# Proteome of mitochondria isolated from uninoculated soybean roots (1 to 223 of 3129)

Mitochondria were purified on sucrose and Percoll density gradients from the roots of soybean (Glycine max) plants that had not been inoculated with rhizobia and were grown for about four weeks. These roots serve as the non-symbiotic reference for mitochondria from nitrogen-fixing root nodules. Proteins were quantified by data-independent acquisition, and identifications were annotated largely through their Arabidopsis homologues.

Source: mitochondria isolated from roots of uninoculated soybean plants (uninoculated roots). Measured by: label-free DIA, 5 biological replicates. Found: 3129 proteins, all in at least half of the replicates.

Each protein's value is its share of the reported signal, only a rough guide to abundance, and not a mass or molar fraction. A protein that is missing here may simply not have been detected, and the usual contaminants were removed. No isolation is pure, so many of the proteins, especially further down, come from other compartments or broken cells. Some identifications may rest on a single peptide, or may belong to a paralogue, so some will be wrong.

1. ATPB (ATP synthase subunit beta, mitochondrial) from Hevea brasiliensis: 6.6%
2. ATPA (ATP synthase subunit alpha, mitochondrial) from Glycine max: 5.8%
3. AAC3 (ADP,ATP carrier protein 3, mitochondrial) from Arabidopsis thaliana: 4.1%
4. POR1 (Outer plastidial membrane protein porin) from Pisum sativum: 2.5%
5. ANT1 (ADP,ATP carrier protein 1, mitochondrial) from Gossypium hirsutum: 2.2%
6. ADK-B (Adenylate kinase 4) from Oryza sativa: 1.7%
7. QCR7-2 (Cytochrome b-c1 complex subunit 7-2, mitochondrial) from Arabidopsis thaliana: 1.5%
8. ATPB (ATP synthase subunit beta, mitochondrial) from Zea mays: 1.4%
9. MMDH (Malate dehydrogenase, mitochondrial) from Citrullus lanatus: 1.3%
10. P52904 (Pyruvate dehydrogenase E1 component subunit beta, mitochondrial) from Pisum sativum: 1.1%
11. CBSX3 (CBS domain-containing protein CBSX3, mitochondrial) from Arabidopsis thaliana: 1.1%
12. At5g55070 (Dihydrolipoyllysine-residue succinyltransferase component of 2-oxoglutarate dehydrogenase complex 1, mitochondrial) from Arabidopsis thaliana: 1%
13. MPPbeta (Probable mitochondrial-processing peptidase subunit beta, mitochondrial) from Arabidopsis thaliana: 1%
14. ATPC (ATP synthase subunit gamma, mitochondrial) from Ipomoea batatas: 1%
15. MPT3 (Mitochondrial phosphate carrier protein 3, mitochondrial) from Arabidopsis thaliana: 1%
16. At2g21870 (Probable ATP synthase 24 kDa subunit, mitochondrial) from Arabidopsis thaliana: 0.89%
17. Q43644 (NADH dehydrogenase [ubiquinone] iron-sulfur protein 1, mitochondrial) from Solanum tuberosum: 0.86%
18. At2g33220 (NADH dehydrogenase [ubiquinone] 1 alpha subcomplex subunit 13-B) from Arabidopsis thaliana: 0.86%
19. CIT (Citrate synthase, mitochondrial) from Citrus maxima: 0.85%
20. P42056 (Mitochondrial outer membrane protein porin of 36 kDa) from Solanum tuberosum: 0.84%
21. CPN60-2 (Chaperonin CPN60-2, mitochondrial) from Cucurbita maxima: 0.83%
22. P22778 (ATP synthase subunit O, mitochondrial) from Ipomoea batatas: 0.82%
23. IDH5 (Isocitrate dehydrogenase [NAD] catalytic subunit 5, mitochondrial) from Arabidopsis thaliana: 0.81%
24. COX2 (Cytochrome c oxidase subunit 2, mitochondrial) from Glycine max: 0.81%
25. DTC (Mitochondrial dicarboxylate/tricarboxylate transporter DTC) from Arabidopsis thaliana: 0.8%
26. MPP (Mitochondrial-processing peptidase subunit alpha) from Solanum tuberosum: 0.78%
27. PHB3 (Prohibitin-3, mitochondrial) from Arabidopsis thaliana: 0.77%
28. P00052 (Cytochrome c) from Vigna radiata: 0.75%
29. GAMMACA2 (Gamma carbonic anhydrase 2, mitochondrial) from Arabidopsis thaliana: 0.73%
30. -: 0.71%
31. NDPK3 (Nucleoside diphosphate kinase III, chloroplastic/mitochondrial) from Arabidopsis thaliana: 0.68%
32. At3g52300 (ATP synthase subunit d, mitochondrial) from Arabidopsis thaliana: 0.66%
33. TUFA (Elongation factor Tu, mitochondrial) from Arabidopsis thaliana: 0.66%
34. IDH1 (Isocitrate dehydrogenase [NAD] regulatory subunit 1, mitochondrial) from Arabidopsis thaliana: 0.64%
35. ALDH2B4 (Aldehyde dehydrogenase family 2 member B4, mitochondrial) from Arabidopsis thaliana: 0.63%
36. COX5B-1 (Cytochrome c oxidase subunit 5b-1, mitochondrial) from Arabidopsis thaliana: 0.62%
37. GAMMACAL2 (Gamma carbonic anhydrase-like 2, mitochondrial) from Arabidopsis thaliana: 0.61%
38. NDC1 (Alternative NAD(P)H-ubiquinone oxidoreductase C1, chloroplastic/mitochondrial) from Arabidopsis thaliana: 0.59%
39. NAD9 (NADH dehydrogenase [ubiquinone] iron-sulfur protein 3) from Arabidopsis thaliana: 0.59%
40. CIB22 (NADH dehydrogenase [ubiquinone] 1 beta subcomplex subunit 9) from Arabidopsis thaliana: 0.59%
41. CYC1-2 (Cytochrome c1 2, heme protein, mitochondrial) from Arabidopsis thaliana: 0.59%
42. FLBR (Leghemoglobin reductase) from Glycine max: 0.58%
43. ACO3 (Aconitate hydratase 3, mitochondrial) from Arabidopsis thaliana: 0.57%
44. PHB1 (Prohibitin-1, mitochondrial) from Arabidopsis thaliana: 0.54%
45. P42055 (Mitochondrial outer membrane protein porin of 34 kDa) from Solanum tuberosum: 0.54%
46. COX6A (Cytochrome c oxidase subunit 6a, mitochondrial) from Arabidopsis thaliana: 0.52%
47. HSP1 (Heat shock 70 kDa protein, mitochondrial) from Pisum sativum: 0.52%
48. At2g20360 (NADH dehydrogenase [ubiquinone] 1 alpha subcomplex subunit 9, mitochondrial) from Arabidopsis thaliana: 0.52%
49. SDH1-1 (Succinate dehydrogenase [ubiquinone] flavoprotein subunit 1, mitochondrial) from Arabidopsis thaliana: 0.5%
50. At4g02580 (NADH dehydrogenase [ubiquinone] flavoprotein 2, mitochondrial) from Arabidopsis thaliana: 0.5%
51. FUM1 (Fumarate hydratase 1, mitochondrial) from Arabidopsis thaliana: 0.49%
52. REFA1 (Elongation factor 1-alpha) from Oryza sativa: 0.46%
53. SDH5 (Succinate dehydrogenase subunit 5, mitochondrial) from Arabidopsis thaliana: 0.46%
54. P46269 (Cytochrome b-c1 complex subunit 8) from Solanum tuberosum: 0.44%
55. NAD7 (NADH dehydrogenase [ubiquinone] iron-sulfur protein 2) from Nicotiana sylvestris: 0.43%
56. TIP2-2 (Probable aquaporin TIP2-2) from Arabidopsis thaliana: 0.43%
57. RH48 (Probable DEAD-box ATP-dependent RNA helicase 48) from Arabidopsis thaliana: 0.42%
58. MTACP2 (Acyl carrier protein 2, mitochondrial) from Arabidopsis thaliana: 0.42%
59. At3g13930 (Dihydrolipoyllysine-residue acetyltransferase component 2 of pyruvate dehydrogenase complex, mitochondrial) from Arabidopsis thaliana: 0.41%
60. Q40089 (ATP synthase subunit delta', mitochondrial) from Ipomoea batatas: 0.41%
61. P51132 (Cytochrome b-c1 complex subunit Rieske-2, mitochondrial) from Nicotiana tabacum: 0.39%
62. TRG-31 (Probable aquaporin PIP-type 7a) from Pisum sativum: 0.39%
63. GABA-TP3 (Gamma aminobutyrate transaminase 3, chloroplastic) from Solanum lycopersicum: 0.39%
64. CAS1 (L-3-cyanoalanine synthase 1, mitochondrial) from Malus domestica: 0.38%
65. GAMMACA1 (Gamma carbonic anhydrase 1, mitochondrial) from Arabidopsis thaliana: 0.37%
66. SDH2-2 (Succinate dehydrogenase [ubiquinone] iron-sulfur subunit 2, mitochondrial) from Arabidopsis thaliana: 0.37%
67. SHM2 (Serine hydroxymethyltransferase 2, mitochondrial) from Arabidopsis thaliana: 0.36%
68. CBR2 (NADH-cytochrome b5 reductase-like protein) from Arabidopsis thaliana: 0.36%
69. Os06g0486800 (Formate dehydrogenase 1, mitochondrial) from Oryza sativa: 0.34%
70. CPN10 (10 kDa chaperonin, mitochondrial) from Arabidopsis thaliana: 0.34%
71. At5g52840 (Probable NADH dehydrogenase [ubiquinone] 1 alpha subcomplex subunit 5, mitochondrial) from Arabidopsis thaliana: 0.33%
72. P80572 (Alcohol dehydrogenase class-3) from Pisum sativum: 0.33%
73. N (TMV resistance protein N) from Nicotiana glutinosa: 0.33%
74. P34783 (Glyceraldehyde-3-phosphate dehydrogenase) from Atriplex nummularia: 0.32%
75. At5g08530 (NADH dehydrogenase [ubiquinone] flavoprotein 1, mitochondrial) from Arabidopsis thaliana: 0.31%
76. PIP2-7 (Aquaporin PIP2-7) from Zea mays: 0.31%
77. P62785 (Histone H4 variant TH011) from Triticum aestivum: 0.3%
78. ND2 (NADH-ubiquinone oxidoreductase chain 2) from Oenothera berteroana: 0.3%
79. COX6B-1 (Cytochrome c oxidase subunit 6b-1) from Arabidopsis thaliana: 0.3%
80. At1g16700 (NADH dehydrogenase [ubiquinone] iron-sulfur protein 8-B, mitochondrial) from Arabidopsis thaliana: 0.3%
81. TOM40-1 (Mitochondrial import receptor subunit TOM40-1) from Arabidopsis thaliana: 0.29%
82. P46270 (Cytochrome b-c1 complex subunit 9) from Solanum tuberosum: 0.29%
83. ALDH5F1 (Succinate-semialdehyde dehydrogenase, mitochondrial) from Arabidopsis thaliana: 0.28%
84. PER50 (Peroxidase 50) from Arabidopsis thaliana: 0.28%
85. VDAC2 (Mitochondrial outer membrane protein porin 2) from Arabidopsis thaliana: 0.26%
86. P48505 (Ubiquinol-cytochrome c reductase complex 6.7 kDa protein) from Solanum tuberosum: 0.25%
87. P47905 (Ubiquitin-ribosomal protein eS31 fusion protein) from Lupinus albus: 0.23%
88. PGI1 (Glucose-6-phosphate isomerase 1, chloroplastic) from Arabidopsis thaliana: 0.23%
89. Q94KL7 (Secoisolariciresinol dehydrogenase) from Forsythia intermedia: 0.22%
90. P52902 (Pyruvate dehydrogenase E1 component subunit alpha, mitochondrial) from Pisum sativum: 0.22%
91. SDH6 (Succinate dehydrogenase subunit 6, mitochondrial) from Arabidopsis thaliana: 0.22%
92. HXK1 (Hexokinase-1) from Spinacia oleracea: 0.22%
93. TOM20 (Mitochondrial import receptor subunit TOM20) from Solanum tuberosum: 0.21%
94. Q02921 (Early nodulin-93) from Glycine max: 0.21%
95. COX5B-2 (Cytochrome c oxidase subunit 5b-2, mitochondrial) from Arabidopsis thaliana: 0.21%
96. SOD1 (Superoxide dismutase [Cu-Zn]) from Glycine max: 0.2%
97. PHB4 (Prohibitin-4, mitochondrial) from Arabidopsis thaliana: 0.2%
98. STR1 (Thiosulfate/3-mercaptopyruvate sulfurtransferase 1, mitochondrial) from Arabidopsis thaliana: 0.2%
99. GDCST (Aminomethyltransferase, mitochondrial) from Pisum sativum: 0.2%
100. PRXC3 (Peroxidase C3) from Armoracia rusticana: 0.2%
101. CYB561A (Transmembrane ascorbate ferrireductase 1) from Arabidopsis thaliana: 0.19%
102. MPC4 (Mitochondrial pyruvate carrier 4) from Arabidopsis thaliana: 0.19%
103. At5g18800 (NADH dehydrogenase [ubiquinone] 1 alpha subcomplex subunit 8-B) from Arabidopsis thaliana: 0.18%
104. SDH7B (Succinate dehydrogenase subunit 7B, mitochondrial) from Arabidopsis thaliana: 0.18%
105. RBG3 (Glycine-rich RNA-binding protein 3, mitochondrial) from Arabidopsis thaliana: 0.18%
106. At4g27270 (Probable NAD(P)H dehydrogenase (quinone) FQR1-like 1) from Arabidopsis thaliana: 0.17%
107. TIM9 (Mitochondrial import inner membrane translocase subunit Tim9) from Oryza sativa: 0.17%
108. P42896 (Enolase) from Ricinus communis: 0.17%
109. MORF8 (Multiple organellar RNA editing factor 8, chloroplastic/mitochondrial) from Arabidopsis thaliana: 0.17%
110. TIM13 (Mitochondrial import inner membrane translocase subunit Tim13) from Oryza sativa: 0.16%
111. MIRO1 (Mitochondrial Rho GTPase 1) from Arabidopsis thaliana: 0.16%
112. Q01899 (Heat shock 70 kDa protein, mitochondrial) from Phaseolus vulgaris: 0.16%
113. NDB2 (External alternative NAD(P)H-ubiquinone oxidoreductase B2, mitochondrial) from Arabidopsis thaliana: 0.16%
114. At3g03100 (Probable NADH dehydrogenase [ubiquinone] 1 alpha subcomplex subunit 12) from Arabidopsis thaliana: 0.16%
115. GDH2 (Glycine cleavage system H protein 2, mitochondrial) from Arabidopsis thaliana: 0.16%
116. BOU (Mitochondrial carnitine/acylcarnitine carrier-like protein) from Arabidopsis thaliana: 0.16%
117. P68428 (Histone H3.2) from Triticum aestivum: 0.15%
118. CYTC-2 (Cytochrome c-2) from Arabidopsis thaliana: 0.15%
119. At5g11770 (NADH dehydrogenase [ubiquinone] iron-sulfur protein 7, mitochondrial) from Arabidopsis thaliana: 0.15%
120. FRO1 (NADH dehydrogenase [ubiquinone] iron-sulfur protein 4, mitochondrial) from Arabidopsis thaliana: 0.14%
121. At1g80270 (Pentatricopeptide repeat-containing protein At1g80270, mitochondrial) from Arabidopsis thaliana: 0.14%
122. GDH1 (Glutamate dehydrogenase 1) from Arabidopsis thaliana: 0.14%
123. SODA (Superoxide dismutase [Mn], mitochondrial) from Pisum sativum: 0.14%
124. LTA3 (Dihydrolipoyllysine-residue acetyltransferase component 1 of pyruvate dehydrogenase complex, mitochondrial) from Arabidopsis thaliana: 0.14%
125. Q43432 (V-type proton ATPase subunit B 1) from Gossypium hirsutum: 0.13%
126. TUBB1 (Tubulin beta-1 chain) from Lupinus albus: 0.13%
127. At2g47690 (NADH dehydrogenase [ubiquinone] iron-sulfur protein 5-A) from Arabidopsis thaliana: 0.13%
128. UCC3 (Uclacyanin-3) from Arabidopsis thaliana: 0.13%
129. ALDH2B7 (Aldehyde dehydrogenase family 2 member B7, mitochondrial) from Arabidopsis thaliana: 0.13%
130. RBG2 (Glycine-rich RNA-binding protein 2, mitochondrial) from Arabidopsis thaliana: 0.12%
131. TEFS1 (Elongation factor 1-alpha) from Glycine max: 0.12%
132. NERD (Zinc finger CCCH domain-containing protein 19) from Arabidopsis thaliana: 0.12%
133. AHA11 (ATPase 11, plasma membrane-type) from Arabidopsis thaliana: 0.12%
134. KIN4A (Kinesin-like protein KIN-4A) from Gossypium hirsutum: 0.11%
135. HSP90-6 (Heat shock protein 90-6, mitochondrial) from Arabidopsis thaliana: 0.11%
136. SDH3-1 (Succinate dehydrogenase subunit 3-1, mitochondrial) from Arabidopsis thaliana: 0.11%
137. At3g08610 (NADH dehydrogenase [ubiquinone] 1 alpha subcomplex subunit 1) from Arabidopsis thaliana: 0.11%
138. MS1 (5-methyltetrahydropteroyltriglutamate--homocysteine methyltransferase 1) from Arabidopsis thaliana: 0.11%
139. P37221 (NAD-dependent malic enzyme, mitochondrial) from Solanum tuberosum: 0.11%
140. VDAC6 (Mitochondrial outer membrane protein porin 6) from Oryza sativa: 0.11%
141. HIRL2 (Hypersensitive-induced response protein-like protein 2) from Oryza sativa: 0.1%
142. CDC48E (Cell division control protein 48 homolog E) from Arabidopsis thaliana: 0.1%
143. PRXIIF (Peroxiredoxin-2F, mitochondrial) from Arabidopsis thaliana: 0.1%
144. Os07g0577700 (Succinate--CoA ligase [ADP-forming] subunit alpha, mitochondrial) from Oryza sativa: 0.099%
145. ALDH6B2 (Methylmalonate-semialdehyde dehydrogenase [acylating], mitochondrial) from Arabidopsis thaliana: 0.097%
146. TUBA1 (Tubulin alpha-1 chain) from Pisum sativum: 0.096%
147. At2g20420 (Succinate--CoA ligase [ADP-forming] subunit beta, mitochondrial) from Arabidopsis thaliana: 0.095%
148. GDCSP (Glycine dehydrogenase (decarboxylating), mitochondrial) from Pisum sativum: 0.094%
149. BIP5 (Luminal-binding protein 5) from Nicotiana tabacum: 0.091%
150. ADNT1 (Mitochondrial adenine nucleotide transporter ADNT1) from Arabidopsis thaliana: 0.091%
151. At3g03070 (NADH dehydrogenase [ubiquinone] iron-sulfur protein 6, mitochondrial) from Arabidopsis thaliana: 0.091%
152. At5g47890 (NADH dehydrogenase [ubiquinone] 1 alpha subcomplex subunit 2) from Arabidopsis thaliana: 0.09%
153. Q06450 (ATP synthase subunit epsilon, mitochondrial) from Ipomoea batatas: 0.087%
154. MLP43 (MLP-like protein 43) from Arabidopsis thaliana: 0.086%
155. MCCA (Methylcrotonoyl-CoA carboxylase subunit alpha, mitochondrial) from Glycine max: 0.085%
156. PMA4 (Plasma membrane ATPase 4) from Nicotiana plumbaginifolia: 0.084%
157. At1g32220 (Uncharacterized protein At1g32220, chloroplastic) from Arabidopsis thaliana: 0.083%
158. SDP6 (Glycerol-3-phosphate dehydrogenase SDP6, mitochondrial) from Arabidopsis thaliana: 0.083%
159. P13548 (V-type proton ATPase catalytic subunit A) from Vigna radiata: 0.083%
160. NDA1 (Internal alternative NAD(P)H-ubiquinone oxidoreductase A1, mitochondrial) from Arabidopsis thaliana: 0.083%
161. At3g13860 (Chaperonin CPN60-like 2, mitochondrial) from Arabidopsis thaliana: 0.083%
162. AGT3 (Alanine--glyoxylate aminotransferase 2 homolog 2, mitochondrial) from Arabidopsis thaliana: 0.082%
163. At2g39795 (Uncharacterized protein At2g39795, mitochondrial) from Arabidopsis thaliana: 0.081%
164. GLDH (L-galactono-1,4-lactone dehydrogenase, mitochondrial) from Arabidopsis thaliana: 0.08%
165. HIR1 (Hypersensitive-induced response protein 1) from Oryza sativa: 0.08%
166. RPS18A (Small ribosomal subunit protein uS13z/uS13y/uS13x) from Arabidopsis thaliana: 0.079%
167. TCTP (Translationally-controlled tumor protein homolog) from Glycine max: 0.079%
168. TOM5 (Mitochondrial import receptor subunit TOM5 homolog) from Arabidopsis thaliana: 0.078%
169. NAD-ME2 (NAD-dependent malic enzyme 2, mitochondrial) from Arabidopsis thaliana: 0.078%
170. MPC1 (Mitochondrial pyruvate carrier 1) from Arabidopsis thaliana: 0.077%
171. AOX3 (Alternative oxidase 3, mitochondrial) from Glycine max: 0.077%
172. At2g02050 (NADH dehydrogenase [ubiquinone] 1 beta subcomplex subunit 7) from Arabidopsis thaliana: 0.076%
173. O81221 (Actin) from Gossypium hirsutum: 0.072%
174. At4g36750 (Probable NAD(P)H dehydrogenase (quinone) FQR1-like 2) from Arabidopsis thaliana: 0.071%
175. At4g35850 (Pentatricopeptide repeat-containing protein At4g35850, mitochondrial) from Arabidopsis thaliana: 0.071%
176. At1g26460 (Pentatricopeptide repeat-containing protein At1g26460, mitochondrial) from Arabidopsis thaliana: 0.07%
177. RPS13 (Small ribosomal subunit protein uS15) from Glycine max: 0.07%
178. APXT (L-ascorbate peroxidase T, chloroplastic) from Arabidopsis thaliana: 0.069%
179. HXK1 (Hexokinase-1) from Arabidopsis thaliana: 0.068%
180. At5g25400 (Probable sugar phosphate/phosphate translocator At5g25400) from Arabidopsis thaliana: 0.068%
181. At5g47570 (NADH dehydrogenase [ubiquinone] 1 beta subcomplex subunit 8, mitochondrial) from Arabidopsis thaliana: 0.068%
182. HSP70 (Heat shock 70 kDa protein) from Glycine max: 0.068%
183. ARF (ADP-ribosylation factor 2) from Oryza sativa: 0.067%
184. RPS8 (Small ribosomal subunit protein eS8) from Oryza sativa: 0.067%
185. MORF1 (Multiple organellar RNA editing factor 1, mitochondrial) from Arabidopsis thaliana: 0.066%
186. P39657 (RuBisCO-associated protein) from Glycine max: 0.065%
187. AOS3 (Allene oxide synthase 3) from Solanum lycopersicum: 0.064%
188. AIM1 (Peroxisomal fatty acid beta-oxidation multifunctional protein AIM1) from Arabidopsis thaliana: 0.064%
189. GLY3 (Persulfide dioxygenase ETHE1 homolog, mitochondrial) from Arabidopsis thaliana: 0.064%
190. Q1SU99 (Probable histone H2B.3) from Medicago truncatula: 0.064%
191. PMD2 (Peroxisomal and mitochondrial division factor 2) from Arabidopsis thaliana: 0.063%
192. ALAAT2 (Alanine aminotransferase 2, mitochondrial) from Arabidopsis thaliana: 0.062%
193. ETFA (Electron transfer flavoprotein subunit alpha, mitochondrial) from Arabidopsis thaliana: 0.062%
194. TOM9-2 (Mitochondrial import receptor subunit TOM9-2) from Arabidopsis thaliana: 0.06%
195. HIR1 (Hypersensitive-induced reaction 1 protein) from Capsicum annuum: 0.06%
196. RPS14 (Small ribosomal subunit protein uS11) from Lupinus luteus: 0.06%
197. CLPP2 (ATP-dependent Clp protease proteolytic subunit 2, mitochondrial) from Arabidopsis thaliana: 0.059%
198. At3g47520 (Malate dehydrogenase, chloroplastic) from Arabidopsis thaliana: 0.059%
199. ND1 (NADH-ubiquinone oxidoreductase chain 1) from Petunia hybrida: 0.058%
200. PED1 (3-ketoacyl-CoA thiolase 2, peroxisomal) from Arabidopsis thaliana: 0.058%
201. SDR2a (Short-chain dehydrogenase reductase 2a) from Arabidopsis thaliana: 0.057%
202. P49608 (Aconitate hydratase, cytoplasmic) from Cucurbita maxima: 0.056%
203. HCC1 (Protein SCO1 homolog 1, mitochondrial) from Arabidopsis thaliana: 0.056%
204. PUMP1 (Mitochondrial uncoupling protein 1) from Arabidopsis thaliana: 0.056%
205. FTSH4 (ATP-dependent zinc metalloprotease FTSH 4, mitochondrial) from Arabidopsis thaliana: 0.056%
206. TOM7-1 (Mitochondrial import receptor subunit TOM7-1) from Arabidopsis thaliana: 0.056%
207. HMGCL (Hydroxymethylglutaryl-CoA lyase, mitochondrial) from Arabidopsis thaliana: 0.055%
208. HSP70-1 (Heat shock 70 kDa protein 1) from Arabidopsis thaliana: 0.054%
209. RPS10A (Small ribosomal subunit protein eS10z) from Arabidopsis thaliana: 0.054%
210. NFD5 (Small ribosomal subunit protein mS77 (rPPR2)) from Arabidopsis thaliana: 0.054%
211. ARGAH1 (Arginase 1, mitochondrial) from Arabidopsis thaliana: 0.054%
212. RPS19A (Small ribosomal subunit protein eS19z) from Arabidopsis thaliana: 0.054%
213. PSAT1 (Phosphoserine aminotransferase 1, chloroplastic) from Arabidopsis thaliana: 0.054%
214. CLKR27 (3-oxoacyl-[acyl-carrier-protein] reductase, chloroplastic) from Cuphea lanceolata: 0.054%
215. RPS16-2 (Small ribosomal subunit protein bS16m/bS16c) from Arabidopsis thaliana: 0.053%
216. P19595 (UTP--glucose-1-phosphate uridylyltransferase) from Solanum tuberosum: 0.053%
217. LOS1 (Elongation factor 2) from Arabidopsis thaliana: 0.053%
218. DELTA-OAT (Ornithine aminotransferase, mitochondrial) from Arabidopsis thaliana: 0.053%
219. LOX1.5 (Linoleate 9S-lipoxygenase-4) from Glycine max: 0.052%
220. RABB1B (Ras-related protein RABB1b) from Arabidopsis thaliana: 0.052%
221. AOC (Allene oxide cyclase, chloroplastic) from Oryza sativa: 0.051%
222. NQR (NADPH:quinone oxidoreductase) from Arabidopsis thaliana: 0.051%
223. RPL12 (Large ribosomal subunit protein uL11) from Prunus armeniaca: 0.05%

The most abundant proteins are ATP synthase alpha and beta subunits, ADP/ATP carriers and outer-membrane porins. Citric acid cycle enzymes, pyruvate dehydrogenase, and complex I, III and IV subunits follow closely, as expected for a clean mitochondrial fraction. The protein labelled leghemoglobin reductase is the plant mitochondrial dihydrolipoamide dehydrogenase, so its presence in root tissue without nodules is expected.